## Negative-mode lipidome of the pons in aged C57BL/6N mice

The pons was dissected from PBS-perfused male and female C57BL/6N mice aged 92 weeks, as one of ten regions in a brain metabolome atlas. Lipids were extracted with methanol and methyl tert-butyl ether and measured by reversed-phase LC-MS in negative ion mode, which favours free fatty acids and anionic or ethanolamine phospholipids.

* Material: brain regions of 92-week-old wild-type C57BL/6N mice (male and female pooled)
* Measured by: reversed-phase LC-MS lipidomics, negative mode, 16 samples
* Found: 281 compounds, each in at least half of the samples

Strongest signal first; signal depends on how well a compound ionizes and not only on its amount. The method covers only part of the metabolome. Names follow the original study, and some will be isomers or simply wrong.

* FA 18:0
* Arachidonic acid
* GlcCer 18:1;O2/24:1
* PE 18:0_22:6
* PE O-36:3 or PE P-36:2
* PI 18:0_20:4
* PE 18:0_20:4
* PS 18:0_22:6
* PE O-40:7
* PE P-36:1 or PE O-36:2
* PE O-38:3 or PE P-38:2
* Docosahexaenoic acid
* PE 18:0_18:1
* PE P-34:1 or PE O-34:2
* PE O-38:2 or PE P-38:1
* PC 34:1
* PS 18:0_18:1
* PE O-41:2 or PE P-41:1
* Cer 36:1;O2
* PE 18:1_18:1
* PE P-38:4 or PE O-38:5
* FA 20:1
* PE O-38:6 or PE P-38:5
* PE O-40:6 or PE P-40:5
* PE O-40:8 or PE P-40:7
* PE 16:0_18:1
* PI 16:0_20:4
* GlcCer 18:1;O2/22:0
* PE 18:1_20:4
* PE 18:0_22:4
* PE O-38:5 or PE P-38:4
* PS 18:1_18:1
* FA 22:4
* PE 18:1_22:6
* GlcCer 41:1;O2
* PI 18:1_20:4
* PC 38:6
* PS 18:0_20:4
* PI 18:0_22:6
* PG 16:0_18:1
* PI 16:0_22:6
* PI 16:0_18:1
* Cer 42:2;O2
* SM 42:2;O2
* Nervonic acid
* PE 18:1_20:1
* PE O-40:3 or PE P-40:2
* Dihomo-gamma-linolenic acid
* PC 36:2
* PE 22:4_22:6
* Palmitoleic acid
* PC 36:4
* PE O-36:5 or PE P-36:4
* LPE 20:4
* PC 38:4
* FA 24:0
* Erucic acid
* PE 18:0_20:1
* Cer 38:1;O2
* Arachidic acid
* PI 18:0_22:4
* PE O-18:0_18:1
* PI 16:0_20:1
* Margaric acid
* PS 16:0_18:1
* LPE 22:4
* Linoleic acid
* PE O-40:2 or PE P-40:1
* PE O-16:0_18:1
* PE O-18:0_20:1
* PE 16:0_22:4
* PG 22:6_22:6
* Behenic acid
* PC 34:2
* PE O-18:0_20:4
* PE P-38:3 or PE O-38:4
* PE O-16:0_20:4
* GlcCer 38:1;O2
* PS 18:0_20:1
* OxPS 18:0_20:5+3O
* Cholesterol sulfate
* PE O-36:2 or PE P-36:1
* PS 16:0_22:5
* PE O-39:7 or PE P-39:6
* PE O-35:2 or PE P-35:1
* PE 18:1_20:2 or PE 20:1_18:2
* PE P-40:5 or PE O-40:6
* FA 23:0
* PE O-34:1 or PE P-34:0
* PG 16:0_16:0
* PG 18:0_20:4
* PE O-18:0_22:4
* FA 20:3
* PS 22:6_22:6
* PE O-42:3 or PE P-42:2
* PE 20:1_20:4
* PE O-42:6 or PE P-42:5
* FA 26:1
* PI 16:0_16:0
* PE O-42:7 or PE P-42:6
* PE P-40:4 or PE O-40:5
* Lauric acid
* PS 18:0_20:3
* PE O-37:3 or PE P-37:2
* LPI 18:0
* PE O-16:0_22:4
* FA 20:2
* PE O-42:5 or PE P-42:4
* PE 18:0_22:5
* PC 38:2
* SM 36:2;O2
* PE O-40:7 or PE P-40:6
* PC O-34:1
* PE O-34:3 or PE P-34:2
* PC O-34:2
* SM 38:1;O2
* GlcCer 34:2;O2
* Cer 40:1;O2
* FA 22:5
* PE O-37:2 or PE P-37:1
* PS 18:1_20:1
* Cer 34:1;O2
* FA 19:0
* PE O-38:4 or PE P-38:3
* PE O-40:5 or PE P-40:4
* PE O-40:9 or PE P-40:8
* PE O-38:1 or PE P-38:0
* PE P-39:1 or PE O-39:2
* PI 18:0_18:2
* FA 25:0
* PE 34:2
* FA 9:0
* FA 19:1
* PE 20:0_22:6
* PE O-42:8 or PE P-42:7
* Cerotic acid
* FA 17:1
* PE 17:0_22:6
* PE 18:2_20:4
* PS 40:7
* PG 16:0_20:4
* OxPE 18:1_20:3+1O
* PE O-40:4 or PE P-40:3
* PE 18:1_22:1
* PE O-39:5 or PE P-39:4
* PS 17:0_18:1
* PS 22:4_22:6
* EPA
* PS 18:0_22:5
* PE O-36:1 or PE P-36:0
* PE 24:0_18:1
* PE 16:0_16:1
* Pentadecylic acid
* PI 18:1_22:6
* PS 18:1_22:1
* FA 21:0
* FA 24:4
* PE 18:0_20:2
* PI 17:0_20:4
* PE 18:0_22:1
* PS 18:1_24:1
* PE O-32:2 or PE P-32:1
* PE O-32:1 or PE P-32:0
* PG 18:0_18:1
* PG 18:1_18:1
* PS 22:0_18:1
* PE O-37:5 or PE P-37:4
* PI 20:1_20:4
* PE O-35:3 or PE P-35:2
* FA 22:3
* PI 16:0_20:3
* LPG 18:1
* FA 24:6
* PC 40:4
* PG 20:4_22:6
* PC 38:3
* PE 18:1_24:1
* Capric acid
* PE 16:0_16:0
* PS O-19:0_18:1
* LPI 20:4
* PE O-42:2 or PE P-42:1
* PE O-38:7 or PE P-38:6
* PE O-18:0_22:1
* PG 17:0_18:1
* PG 16:0_22:6
* LPI 16:0
* PS 20:1_22:6
* PI 18:0_20:1
* PG 18:1_20:4
* PE O-22:2_22:4 or PE P-22:1_22:4
* PE 20:0_20:4
* PS 22:5_22:6
* PE 23:0_18:1
* PE 17:1_18:1
* PI O-18:1_20:4 or PI P-18:0_20:4
* LPE 22:5 — seen in 14 of 16
* PS 16:0_20:4
* FA 15:0
* SM 36:0;O2
* SM 40:1;O2 — seen in 12 of 16
* PE 20:4_22:4
* Montanic acid
* Cer 40:2;O2
* PI 18:2_20:4
* FA 22:2
* PE 18:1_18:3
* PI 16:0_18:2
* PI O-16:0_20:4
* PE 18:1_19:1
* PC O-36:3
* PE O-42:4 or PE P-42:3
* PI 20:4_20:4
* PS 20:4_22:6
* PS 17:1_18:1
* PE O-36:4 or PE P-36:3
* PI O-18:2_20:4 or PI P-18:1_20:4
* PG 20:4_20:4
* PE O-18:0_16:0
* LPC 18:0
* LPS 18:1 — seen in 15 of 16
* PS O-18:1_22:6 or PS P-18:0_22:6
* PI 16:0_20:5
* PE 19:0_20:4
* LPS 18:0
* PS 20:4_20:4
* FA 24:2
* PG 18:0_22:6
* PE 17:1_20:4 — seen in 15 of 16
* FA 18:2
* PE O-33:2 or PE P-33:1
* PE O-37:7 or PE P-37:6
* LPS 22:6
* PI 20:4_22:6
* LPG 22:6
* FA 13:0
* PE O-17:0_22:6
* PG 18:1_22:6
* PI 17:0_22:6
* PI 20:3_20:4
* SM 42:3;O2
* PG 18:1_18:2
* PE 34:3 — seen in 14 of 16
* PI 19:0_20:4
* PI O-18:0_20:4
* Physeteric acid
* PE O-36:6 or PE P-36:5
* FA 24:5
* FA 21:1
* PE O-40:1 or PE P-40:0
* PI O-16:0_22:6
* PG 16:1_18:1
* PI 14:0_16:0
* PG 22:4_22:6 — seen in 15 of 16
* PE O-18:0_20:0
* PI 16:0_16:1
* PA 16:0_18:1
* PE 36:0
* Cer 42:1;O2
* FA 11:0
* FA 18:5 — seen in 12 of 16
* PS 15:1_18:1 — seen in 13 of 16
* LPI 22:6
* PC O-36:4 — seen in 14 of 16
* PE 20:1_20:2 or PE 18:1_22:2
* FA 15:1 — seen in 15 of 16
* PG 22:5_22:6 — seen in 15 of 16
* PE 14:0_22:6 — seen in 14 of 16
* PS O-16:1_18:1 or PS P-16:0_18:1 — seen in 15 of 16
* Cer 40:0;O2 — seen in 15 of 16
* PC O-36:5 — seen in 14 of 16
* Cer 34:2;O2 — seen in 12 of 16
* PS 41:6 — seen in 13 of 16
* PA 16:0_20:4 — seen in 14 of 16
* FA 16:3 — seen in 15 of 16
* Cer 34:0;O2 — seen in 10 of 16
* PG 16:0_17:0 — seen in 15 of 16
* PE O-32:3 or PE P-32:2 — seen in 13 of 16
* PI 18:0_22:5 — seen in 14 of 16
* Linolenic acid
* PE 18:0_20:0 — seen in 13 of 16

A 24:1 hexosylceramide, most likely galactosylceramide in this tissue, ranks third, and plasmalogen PE species are abundant. Both are typical of the densely myelinated brainstem. Free stearic and arachidonic acids lead the list, helped by their strong ionization in negative mode.